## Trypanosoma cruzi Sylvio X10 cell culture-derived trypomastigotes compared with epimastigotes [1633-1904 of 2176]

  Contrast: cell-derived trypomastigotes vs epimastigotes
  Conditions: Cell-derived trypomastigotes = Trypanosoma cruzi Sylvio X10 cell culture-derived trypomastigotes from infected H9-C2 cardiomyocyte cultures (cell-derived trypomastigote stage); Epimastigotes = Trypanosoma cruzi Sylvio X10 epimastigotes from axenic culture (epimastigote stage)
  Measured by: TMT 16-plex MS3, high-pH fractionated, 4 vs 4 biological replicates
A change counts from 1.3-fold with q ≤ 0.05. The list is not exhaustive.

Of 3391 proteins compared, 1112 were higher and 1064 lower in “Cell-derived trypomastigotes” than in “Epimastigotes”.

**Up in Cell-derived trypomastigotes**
Symbol	Protein name	Fold	Replicates agreeing	q
C4B63_9g391	Flagellar attachment zone protein 1 conserved domain-containing protein	1.7x	4/4	0.01
C3747_2g628	Outer arm dynein light chain 7	1.7x	4/4	0.001
TCDM_09288	Microtubule-associated protein	1.7x	4/4	0.009
C4B63_26g230	Putative cation transporter	1.7x	4/4	0.008
KMP-11	Kinetoplastid membrane protein 11	1.7x	4/4	0.009
C3747_14g97	Uncharacterized protein	1.7x	4/4	0.02
C4B63_89g48	Mitochondrial RNA binding complex 1 subunit	1.7x	4/4	0.006
TCDM_00469	Protein SEY1 homolog	1.7x	4/4	0.02
O61084	malate dehydrogenase	1.7x	4/4	0.002
C4B63_284g5	Putative antigenic protein	1.7x	4/4	0.001
C3747_112g146	non-specific serine/threonine protein kinase	1.7x	4/4	0.003
TCDM_07343	Flagellar attachment zone protein 1	1.7x	4/4	0.002
TCDM_07669	Mitogen-activated protein kinase	1.7x	4/4	0.01
Tcc1l8.3	Putative proteasome regulatory ATPase subunit 3	1.7x	4/4	0.0002
Tc00.1047053506977.60	MICOS complex subunit MIC10	1.7x	4/4	0.002
C3747_1g188	Non-canonical E2 ubiquitin-conjugating enzyme C-terminal domain-containing protein	1.7x	4/4	0.0007
C4B63_10g126	Uncharacterized protein	1.7x	4/4	0.001
C3747_44g125	Uncharacterized protein	1.7x	4/4	0.002
C3747_228g14	Putative heat shock protein 110	1.7x	4/4	7e-05
TCDM_00420	Protein transport protein Sec13	1.7x	4/4	0.02
C3747_366g24	Putative 40S ribosomal protein S11	1.7x	4/4	0.0002
C4B63_4g170	Abnormal spindle-like microcephaly-associated protein ASH domain-containing protein	1.7x	4/4	0.008
C4B63_38g75	Uncharacterized protein	1.7x	4/4	0.01
C4B63_112g19	Putative proteasome beta 3 subunit	1.7x	4/4	0.0004
C3747_47g91	EF-hand domain-containing protein	1.7x	4/4	0.03
TCDM_03750	Cilia-and flagella-associated protein 96	1.7x	4/4	0.009
C4B63_78g45	EF-hand domain-containing protein	1.7x	4/4	0.001
TCDM_08783	Phosphatidylinositol 4-phosphate 5-kinase	1.7x	4/4	0.01
C4B63_60g174	adenylate kinase	1.7x	4/4	0.007
C4B63_61g134	Cilia- and flagella-associated protein 206	1.7x	4/4	0.009
C4B63_124g19	Leishmanolysin-like peptidase	1.7x	4/4	0.005
ECC02_005304	Transcription factor 25	1.7x	4/4	0.008
Tc00.1047053506727.80	Guanine nucleotide-binding protein subunit beta-like protein	1.7x	4/4	0.007
Tc00.1047053506213.80	60S ribosomal protein L17, putative	1.7x	4/4	0.002
TCDM_02435	Coatomer subunit alpha	1.7x	4/4	0.0005
C4B63_19g23	Putative intraflagellar transport protein 88	1.7x	4/4	0.003
TCDM_07382	Mucin-associated surface protein (MASP)	1.7x	4/4	0.01
TCDM_06028	Peptidase S54 rhomboid domain-containing protein	1.7x	4/4	0.002
C3747_40g154	Proteasome subunit beta	1.7x	4/4	0.0006
C4B63_16g105	Coronin	1.7x	4/4	0.001
C4B63_13g258	Protein MEMO1	1.7x	4/4	0.001
Tc00.1047053506559.20	Uncharacterized protein	1.7x	4/4	0.03
MOQ_006966	Proteasome regulatory ATPase subunit 2, putative	1.7x	4/4	0.0001
Tc00.1047053511635.60	Ankyrin repeat protein	1.7x	4/4	0.03
TCDM_07681	C2 NT-type domain-containing protein	1.7x	4/4	0.02
TCDM_01199	Vacuolar protein sorting-associated protein	1.6x	4/4	0.02
C4B63_4g477	RNA helicase	1.6x	4/4	0.0008
Q26973	Tubulin alpha chain	1.6x	4/4	0.002
C3747_68g74	Superoxide dismutase	1.6x	4/4	0.0007
C4B63_18g57	Abnormal spindle-like microcephaly-associated protein ASH domain-containing protein	1.6x	4/4	0.004
C4B63_137g41	Putative heat shock protein 70 (Hsp70)	1.6x	4/4	0.0001
C4B63_2g302	Proteasome subunit alpha type	1.6x	4/4	0.0005
Tc00.1047053503669.20	Uncharacterized protein	1.6x	4/4	0.03
TCDM_05225	Aminopeptidase	1.6x	4/4	0.0009
Tc00.1047053510491.20	Dynein light chain, putative	1.6x	4/4	0.02
ECC02_006509	Uncharacterized protein	1.6x	4/4	0.001
TCDM_00515	Sarcoplasmic reticulum glycoprotein	1.6x	4/4	0.001
TCDM_02008	ABC transporter	1.6x	4/4	0.0008
C4B63_2g335	Uncharacterized protein	1.6x	4/4	0.02
ECC02_006587	Adenosine monophosphate deaminase	1.6x	4/4	0.02
Tc00.1047053509351.4	Ribosomal protein L38, putative	1.6x	4/4	0.02
C3747_47g127	Uncharacterized protein	1.6x	4/4	0.005
TCDM_01234	mRNA (guanine-N(7))-methyltransferase	1.6x	4/4	0.02
C4B63_40g25	Putative Biotin--acetyl-CoA-carboxylase ligase	1.6x	4/4	0.0008
TCDM_07659	Isocitrate dehydrogenase	1.6x	4/4	0.01
Tc00.1047053509683.20	Trichohyalin-plectin-homology domain-containing protein	1.6x	4/4	0.03
TCDM_08492	BRCT domain-containing protein	1.6x	4/4	0.004
Tc00.1047053506925.20	Uncharacterized protein	1.6x	4/4	0.02
C4B63_59g118	ribose-phosphate diphosphokinase	1.6x	4/4	0.001
TCDM_06362	F5/8 type C domain-containing protein	1.6x	4/4	0.01
TCDM_00251	Aminopeptidase	1.6x	4/4	0.0004
C4B63_18g133	Putative serine/threonine protein phosphatase	1.6x	4/4	0.03
C4B63_72g79	Putative inositol 5-phosphatase 1	1.6x	4/4	0.02
C4B63_56g95	Putative paraflagellar rod protein	1.6x	4/4	0.04
TCDM_11424	C2 domain-containing protein	1.6x	4/4	0.002
Tc00.1047053509671.90	COP-coated vesicle membrane protein gp25L, putative	1.6x	4/4	0.003
C3747_4g703	Glutathione peroxidase	1.6x	4/4	0.02
C4B63_19g11	Uncharacterized protein	1.6x	4/4	0.005
TCDM_02058	Uncharacterized protein	1.6x	4/4	0.002
C4B63_31g99	Uncharacterized protein	1.6x	4/4	0.007
C3747_108g91	Putative heat shock protein 70	1.6x	4/4	0.0008
Tc00.1047053504157.70	GRIP domain-containing protein	1.6x	4/4	0.005
C4B63_8g48	Putative dynein arm light chain	1.6x	4/4	0.003
C3747_125g7	Putative flagellar protofilament ribbon protein	1.6x	4/4	0.01
C4B63_2g311	Uncharacterized protein	1.6x	4/4	0.003
Tc00.1047053503891.100	Proteasome subunit beta	1.6x	4/4	0.005
TCDM_00483	Probable eukaryotic initiation factor 4A	1.6x	4/4	0.0002
TCDM_01843	Lanosterol synthase	1.6x	4/4	0.002
C4B63_163g41	Putative cysteine proteinase	1.6x	4/4	0.02
C4B63_42g270	Putative retrotransposon hot spot (RHS) protein	1.6x	4/4	0.03
C4B63_21g38	Cilia- and flagella-associated protein 45	1.6x	4/4	0.01
C4B63_4g92	19S proteasome non-atpase subunit 8	1.6x	4/4	0.0008
C4B63_63g88	Rib72 protein-like protein	1.6x	4/4	0.03
C3747_234g48	Nucleoside diphosphate kinase	1.6x	4/4	0.0005
C4B63_8g508	protein disulfide-isomerase	1.6x	4/4	0.01
C3747_69g217	Putative dynein light chain	1.6x	4/4	0.03
C3747_58g318	Putative transcription activator	1.6x	4/4	0.05
TCDM_02700	AB hydrolase-1 domain-containing protein	1.6x	4/4	0.02
C4B63_78g28	RNA-binding protein	1.6x	4/4	0.01
C4B63_138g29	Ubiquitin-ribosomal protein eL40 fusion protein	1.6x	4/4	0.001
C3747_481g9	Putative retrotransposon hot spot (RHS) protein	1.6x	4/4	0.04
Tc00.1047053510329.170	Importin N-terminal domain-containing protein	1.6x	4/4	0.01
C4B63_81g42	Transmembrane emp24 domain-containing protein	1.5x	4/4	0.004
C4B63_21g249	Putative nucleoside phosphatase	1.5x	4/4	0.03
Tc00.1047053510901.150	Proteasome regulatory non-ATPase subunit 2, putative	1.5x	4/4	0.0004
C4B63_51g842c	DNA/RNA-binding protein Alba-like domain-containing protein	1.5x	4/4	0.01
TCDM_04007	Protein phosphatase	1.5x	4/4	0.009
C4B63_48g140	Leucine-rich repeat protein (LRRP)	1.5x	4/4	0.02
TCDM_02529	Rab-GAP TBC domain-containing protein	1.5x	4/4	0.007
C4B63_17g216	Putative DnaJ	1.5x	4/4	0.03
C4B63_14g37	RanBD1 domain-containing protein	1.5x	4/4	0.003
C3747_7g360	Putative cdc2-related kinase 1	1.5x	4/4	0.03
C4B63_18g1144c	Succinate dehydrogenase cytochrome B subunit	1.5x	4/4	0.03
PEPM	phosphoenolpyruvate mutase	1.5x	4/4	0.002
C4B63_45g121	Putative 6-phosphofructo-2-kinase/fructose-2,6-biphosphatase	1.5x	4/4	0.03
TCDM_06709	C2 domain-containing protein	1.5x	4/4	0.0009
C4B63_11g84	Cilia- and flagella-associated protein 251	1.5x	4/4	0.002
TCDM_05801	SNAP protein	1.5x	4/4	0.0008
C4B63_17g108	Putative ABC transporter	1.5x	4/4	0.01
Tc00.1047053506925.300	Peptidyl-prolyl cis-trans isomerase	1.5x	4/4	0.006
C4B63_61g72	Uncharacterized protein	1.5x	4/4	0.002
TCDM_00258	Ubiquitin carboxyl-terminal hydrolase	1.5x	4/4	0.0007
TCDM_09604	Pep3/Vps18/deep orange beta-propeller domain-containing protein	1.5x	4/4	0.05
C3747_42g157	mitogen-activated protein kinase kinase	1.5x	4/4	0.004
Tc00.1047053509231.23	Uncharacterized protein	1.5x	4/4	0.007
TCDM_00017	SET domain-containing protein	1.5x	4/4	0.04
TCDM_06816	Nucleoporin	1.5x	4/4	0.002
TCDM_07645	EF-hand domain-containing family member C2	1.5x	4/4	0.02
TCDM_10294	Transcription elongation factor SPT6	1.5x	4/4	0.006
C3747_547g11	Phosphoinositide phospholipase C	1.5x	4/4	0.02
C4B63_93g71	Putative soluble N-ethylmaleimide sensitive factor (NSF) attachment protein	1.5x	4/4	0.0007
TCDM_14502	Kinetoplast DNA-associated protein	1.5x	4/4	0.02
C4B63_40g130	CCDC81 HU domain-containing protein	1.5x	4/4	0.03
C3747_18g155	Serine/threonine-protein phosphatase 4 regulatory subunit 1	1.5x	4/4	0.05
TCDM_14213	Dpy-30 motif containing protein	1.5x	4/4	0.03
TCDM_05474	Uncharacterized protein	1.5x	4/4	0.04

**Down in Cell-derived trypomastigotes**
Gene	Protein	Fold	Replicates agreeing	q
TCDM_02039	Uncharacterized protein	1.6x	4/4	0.02
Tc00.1047053511047.40	NADH-cytochrome b5 reductase	1.6x	4/4	0.02
Tc00.1047053503555.20	Uncharacterized protein	1.6x	4/4	0.03
C4B63_54g186	Putative retrotransposon hot spot (RHS) protein	1.6x	4/4	0.01
TCDM_00039	Uncharacterized protein	1.6x	4/4	0.02
Tc00.1047053508593.110	Arginine N-methyltransferase, putative	1.6x	4/4	0.01
C4B63_45g139	non-specific serine/threonine protein kinase	1.6x	4/4	0.03
C3747_101g86	Uncharacterized protein	1.6x	4/4	0.01
Tc00.1047053511071.171	60S ribosomal protein L12, putative	1.6x	4/4	0.003
p23B	p23B protein	1.6x	4/4	0.002
TCDM_00502	non-specific serine/threonine protein kinase	1.6x	4/4	0.003
TCDM_01881	Exosome-associated protein 3	1.6x	4/4	0.02
C4B63_97g19	Pyruvate dehydrogenase E1 component subunit alpha	1.6x	4/4	0.0003
C3747_172g58	SKP1-like protein	1.6x	4/4	0.0007
Tc00.1047053508961.30	Trafficking protein particle complex subunit	1.6x	4/4	0.004
C3747_1g766	Serine aminopeptidase S33 domain-containing protein	1.6x	4/4	0.01
C4B63_233g12	Putative rRNA processing protein	1.6x	4/4	0.02
C3747_65g65	Uncharacterized protein	1.6x	4/4	0.01
Tc00.1047053510635.50	Zinc-binding phosphatase, putative	1.6x	4/4	0.01
C4B63_111g29	UBX domain-containing protein	1.6x	4/4	0.002
C4B63_33g143	Putative SPFH domain / Band 7 family protein	1.6x	4/4	0.001
Tc00.1047053507843.10	Retrotransposon hot spot (RHS) protein, putative	1.6x	4/4	0.01
TCDM_09340	Kinetoplast polyadenylation/uridylation factor 1	1.6x	4/4	0.001
C4B63_47g33	Malate dehydrogenase	1.6x	4/4	0.02
C4B63_6g582	Uncharacterized protein	1.6x	4/4	0.01
C3747_140g34	Uncharacterized protein	1.6x	4/4	0.0005
TCDM_08147	BRO1 domain-containing protein	1.6x	4/4	0.04
Tc00.1047053506247.310	Cytochrome b5 heme-binding domain-containing protein	1.6x	4/4	0.002
C4B63_49g116	Mitochondrial import receptor subunit	1.6x	4/4	0.01
TCDM_04049	DUF1479 domain protein	1.6x	4/4	0.03
C4B63_13g170	Putative pumilio/PUF RNA binding protein 1	1.6x	4/4	0.02
C3747_23g342	ubiquitinyl hydrolase 1	1.6x	4/4	0.009
C4B63_8g490	RRM domain-containing protein	1.6x	4/4	0.002
TCDM_02373	Elongation factor Tu	1.6x	4/4	0.0002
ppdk2	Pyruvate, phosphate dikinase	1.6x	4/4	0.002
C3747_47g112	Putative RNA-binding protein	1.6x	4/4	0.006
C4B63_24g215	Putative methyltransferase domain containing protein	1.6x	4/4	0.002
C4B63_230g14	Thioesterase	1.6x	4/4	0.03
C3747_50g161	FAM91 N-terminal domain-containing protein	1.6x	4/4	0.03
TCDM_03043	Nucleoporin (NUP54/57)	1.6x	4/4	0.01
ECC02_002717	Trichohyalin	1.6x	4/4	0.006
C4B63_238g14	Ubiquitin-like domain-containing protein	1.6x	4/4	0.004
Tc00.1047053476733.10	Uncharacterized protein	1.6x	4/4	0.009
C3747_44g21	Putative cytoplasmic translation machinery associated protein	1.6x	4/4	0.003
TCDM_02171	Uncharacterized protein	1.6x	4/4	0.03
C3747_11g398	Putative aldo/keto reductase	1.6x	4/4	0.02
C4B63_189g12	Nucleoporin	1.5x	4/4	0.003
TCDM_00560	Methionine aminopeptidase	1.5x	4/4	0.002
C4B63_23g29	RRM domain-containing protein	1.5x	4/4	0.002
C4B63_43g1065c	U6 snRNA-associated Sm-like protein LSm7p	1.5x	4/4	0.001
Tc00.1047053504867.40	Acetyltransferase, putative	1.5x	4/4	0.003
TCDM_11146	Proteasome 26S non-ATPase subunit 9	1.5x	4/4	0.002
C4B63_97g36	Plasma membrane ATPase	1.5x	4/4	0.001
ECC02_009284	Electon transport protein SCO1/SCO2	1.5x	4/4	0.01
TCDM_14229	DNA-directed RNA polymerase II/III subunit	1.5x	4/4	0.001
C4B63_113g39	Putative MRB1-associated protein	1.5x	4/4	0.002
TCDM_00753	Vps72/YL1 N-terminal domain-containing protein	1.5x	4/4	0.01
C4B63_34g106	Uncharacterized protein	1.5x	4/4	0.05
C3747_2g300	Putative mitochondrial carrier protein	1.5x	4/4	0.007
TCDM_07242	Uncharacterized protein	1.5x	4/4	0.04
TCDM_01553	Carboxypeptidase	1.5x	4/4	0.002
Tc00.1047053508837.74	Small GTP-binding protein Rab18, putative	1.5x	4/4	0.003
TCDM_00707	Lanosterol 14-alpha-demethylase	1.5x	4/4	0.02
TCDM_04267	Generic methyltransferase	1.5x	4/4	0.004
C4B63_12g253	Putative GTP-binding protein	1.5x	4/4	0.002
TCDM_06490	PIH1D1/2/3 CS-like domain-containing protein	1.5x	4/4	0.006
TCDM_06638	Fe2OG dioxygenase domain-containing protein	1.5x	4/4	0.007
C4B63_37g401	Putative retrotransposon hot spot protein (RHS,)	1.5x	4/4	0.01
C4B63_267g12	Pre-mRNA-splicing factor 38 C-terminal domain-containing protein	1.5x	4/4	0.01
C3747_54g231	Peripherally associated ATOM36	1.5x	4/4	0.01
Tc00.1047053506367.100	Uncharacterized protein	1.5x	4/4	0.02
C4B63_31g169	VWFA domain-containing protein	1.5x	4/4	0.007
TCDM_02119	Homoserine kinase	1.5x	4/4	0.002
C4B63_11g16	Transmembrane protein	1.5x	4/4	0.02
TCDM_01223	Eukaryotic translation initiation factor 3 subunit L	1.5x	4/4	0.004
ECC02_001029	Uncharacterized protein	1.5x	4/4	0.03
TCDM_07811	Large ribosomal subunit protein uL29m	1.5x	4/4	0.02
C3747_10g433	DNA-directed RNA polymerases I, II, and III subunit RPABC3	1.5x	4/4	0.02
C4B63_14g188	Uncharacterized protein	1.5x	4/4	0.001
C4B63_16g148	Putative vesicle transport v-SNARE 11	1.5x	4/4	0.04
TCDM_00189	glycerol kinase	1.5x	4/4	0.008
TCDM_02250	Uncharacterized protein	1.5x	4/4	0.02
C4B63_30g225	t-SNARE coiled-coil homology domain-containing protein	1.5x	4/4	0.01
C4B63_49g65	Putative farnesyl pyrophosphate synthase	1.5x	4/4	0.002
C3747_1g395	CAAX prenyl protease	1.5x	4/4	0.002
C3747_91g73	Spindle assembly abnormal protein 6 N-terminal domain-containing protein	1.5x	4/4	0.01
C4B63_28g80	Putative DnaJ chaperone protein	1.5x	4/4	0.008
C3747_10g640	MsrB domain-containing protein	1.5x	4/4	0.009
Tc00.1047053510877.120	NADPH-dependent FMN/FAD containing oxidoreductase, putative	1.5x	4/4	0.02
TCDM_01575	ATP synthase regulation protein NCA2	1.5x	4/4	0.01
ECC02_007511	arginine--tRNA ligase	1.5x	4/4	0.006
ECC02_001381	Cystathione gamma lyase	1.5x	4/4	0.03
TCDM_05026	alanine transaminase	1.5x	4/4	0.02
C4B63_35g116	N-terminal region of Chorein, a TM vesicle-mediated sorter family protein	1.5x	4/4	0.004
TCDM_03952	Uncharacterized protein	1.5x	4/4	0.008
TCDM_02885	Phosphoribosylpyrophosphate synthetase	1.5x	4/4	0.01
TCDM_07757	U4/U6 small nuclear ribonuclear protein	1.5x	4/4	0.007
C4B63_23g131	Protein farnesyltransferase/geranylgeranyltransferase type-1 subunit alpha	1.5x	4/4	0.006
TCDM_08459	4-oxalocrotonate decarboxylase	1.5x	4/4	0.02
C4B63_59g114	Uncharacterized protein	1.5x	4/4	0.0007
C4B63_17g180	RRM domain-containing protein	1.5x	4/4	0.02
C4B63_47g42	Putative intraflagellar transport protein 81	1.5x	4/4	0.001
Tc00.1047053510359.270	Mitochondrial RNA-binding protein 2, putative	1.5x	4/4	0.003
C4B63_9g335	Putative cysteine peptidase, Clan CA, family C51	1.5x	4/4	0.02
C4B63_43g125	Putative centromere/microtubule binding protein cbf5	1.5x	4/4	0.02
TCDM_14496	Bromo domain-containing protein	1.5x	4/4	0.006
TCDM_08491	aspartate--tRNA ligase	1.5x	4/4	0.001
MOQ_004963	proline--tRNA ligase	1.5x	4/4	0.02
Tc00.1047053506457.10	Methionine aminopeptidase 2	1.5x	4/4	0.002
Tc00.1047053508661.34	Mitochondrial ATP synthase epsilon chain	1.5x	4/4	0.02
C3747_2g257	Plastid-encoded RNA polymerase subunit alpha	1.5x	4/4	0.01
C3747_200g7	Putative N-acetyltransferase complex ARD1 subunit	1.5x	4/4	0.005
C4B63_30g172	Kinesin	1.5x	4/4	0.02
ECC02_002618	AAA+ ATPase domain-containing protein	1.5x	4/4	0.02
ECC02_008035	GMP synthase (glutamine-hydrolyzing)	1.5x	4/4	0.02
TCDM_03456	Ubiquitin thioesterase OTU	1.5x	4/4	0.02
C4B63_480g12	Putative cysteine peptidase	1.5x	4/4	0.04
Tc00.1047053511209.10	Vacuolar proton pump subunit B	1.5x	4/4	0.002
C4B63_49g685c	snRNP core protein D1	1.5x	4/4	0.004
TCDM_04540	CCT-beta	1.5x	4/4	0.001
C4B63_13g121	Mitochondrial RNA binding complex 1 subunit	1.5x	4/4	0.01
TCDM_00598	Proteasome alpha 7 subunit	1.5x	4/4	0.001
Tc00.1047053507681.150	40S ribosomal protein S24	1.5x	4/4	0.01
Tc00.1047053509999.90	Carnitine/choline acetyltransferase, putative	1.5x	4/4	0.004
C4B63_57g111	RNA uridylyltransferase	1.5x	4/4	0.02
Tc00.1047053507053.140	Uncharacterized protein	1.5x	4/4	0.01
M4H1Y0	Ubiquitin hydrolase	1.5x	4/4	0.02
TCDM_10151	Mitochondrial RNA binding protein	1.5x	4/4	0.02
Tc00.1047053511395.30	Serine/threonine-protein phosphatase 2A activator	1.5x	4/4	0.002
Tc00.1047053506301.20	Golgi reassembly stacking protein (GRASP homologue), putative	1.5x	4/4	0.04
MOQ_004189	Charged multivesicular body protein 2A	1.5x	4/4	0.006
TCDM_04074	Gamma-soluble NSF attachment protein	1.5x	4/4	0.05
C4B63_28g91	Kinesin-like protein	1.5x	4/4	0.001
C3747_14g65	Eukaryotic translation initiation factor 2 subunit alpha	1.5x	4/4	0.004
TCDM_03040	U-box domain protein	1.5x	4/4	0.003
Q7YWE5	Purine nucleoside phosphorylase	1.5x	4/4	0.01